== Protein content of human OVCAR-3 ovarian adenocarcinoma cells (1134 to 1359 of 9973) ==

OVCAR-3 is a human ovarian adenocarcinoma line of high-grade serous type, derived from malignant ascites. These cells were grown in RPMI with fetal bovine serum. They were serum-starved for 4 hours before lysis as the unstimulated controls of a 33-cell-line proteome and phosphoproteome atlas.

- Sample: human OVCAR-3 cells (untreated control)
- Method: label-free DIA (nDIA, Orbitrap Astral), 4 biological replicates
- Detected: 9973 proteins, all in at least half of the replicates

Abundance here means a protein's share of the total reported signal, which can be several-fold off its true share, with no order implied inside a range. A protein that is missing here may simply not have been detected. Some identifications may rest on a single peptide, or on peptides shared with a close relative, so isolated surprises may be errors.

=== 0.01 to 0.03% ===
- AARS1
- ABHD14B
- ACTL6B
- AKT2
- ANXA4
- ANXA6
- AP2M1
- AP3B1
- ARFIP1
- ATAD1
- ATP5ME
- ATP6V1B2
- ATP6V1G2
- ATXN10
- BAG6
- BLVRB
- CAB39
- CAPN2
- CD2AP
- CD63
- CD9
- CDK2
- CIAPIN1
- CIRBP
- CKAP5
- CKM
- CLINT1
- CLPX
- CMPK1
- COPG2
- COPS2
- COPS4
- COPS6
- COX7A2
- CSDE1
- CSNK2B
- CSTF2
- CTBP1
- CTBP2
- CUTA
- CYFIP1
- CYFIP2
- CYP11B2
- CYRIB
- DAP3
- DARS2
- DDX18
- DDX23
- DDX47
- DKC1
- DNAJC7
- DNM2
- DPP3
- DUSP19
- EDF1
- EHD1
- EIF1
- ELAC2
- ELOC
- FAM162A
- FIP1L1
- FIS1
- FLII
- FTSJ3
- FXR1
- GALK1
- GFUS
- GGCT
- GNL1
- GNL3
- GSN
- GSTM3
- GTPBP4
- HEATR1
- HIBCH
- HMOX2
- HNRNPUL1
- HNRNPUL2
- HSPA4L
- IARS2
- IL18
- IMPA1
- IPO9
- ISG15
- ISYNA1
- ITGA3
- KLC1
- KRR1
- LACTB2
- LANCL1
- LARP1
- LETM1
- LGALS3BP
- LMAN1
- LONP1
- LRPAP1
- LSS
- MACROH2A2
- MANF
- MARCKSL1
- MCM5
- ME1
- ME2
- METAP1
- MIX23
- MLEC
- MRPL19
- MRPS23
- MRPS7
- MRTO4
- MSH6
- MTDH
- MTHFD1L
- MTHFD2
- MYO1C
- N4BP1
- NAGK
- NAXE
- NDRG1
- NDUFB10
- NDUFS1
- NDUFV2
- NELFB
- NIT2
- NOC2L
- NOLC1
- NPLOC4
- NSDHL
- NSFL1C
- NUP93
- OCIAD2
- PAIP1
- PALLD
- PDLIM5
- PDXK
- PEA15
- PGAM5
- PGLS
- PGM1
- PI4KA
- PNN
- POLR2E
- POLR2J2
- PPAT
- PPFIBP1
- PPIL1
- PPM1G
- PPME1
- PPP1R12A
- PPP2R2A
- PPP3CA
- PRPF40A
- PRPF6
- PRXL2A
- PSMD9
- PSMG1
- PSPC1
- PTGR1
- PTRH2
- PTRHD1
- RAB1A
- RAB21
- RAB25
- RCC1
- RER1
- RFC4
- RNMT
- RRBP1
- RRP12
- S100A14
- SCAMP3
- SFN
- SGPL1
- SHMT1
- SLC25A24
- SLC4A7
- SMARCA5
- SMARCC1
- SMC1A
- SMC2
- SMC4
- SMU1
- SNRNP200
- SNRPC
- SNRPF
- SNW1
- SNX3
- SNX5
- SRP54
- SRP68
- SRP72
- STK24
- SUCLG2
- SYNJ2BP
- TBL3
- TES
- TIAL1
- TIMM44
- TIMM8B
- TIMM9
- TM9SF4
- TMED10
- TMEM109
- TMEM33
- TOMM20
- TOMM34
- TOMM40
- TPD52
- TPP1
- TPR
- TRIP13
- TXLNA
- UBE2V2
- UBQLN1
- UFD1
- UGGT1
- UQCRB
- VAMP3
- VAPB
- VTA1
- WDR43
- XPNPEP1
- XPO5
- YARS2
- YES1
- ZNRD2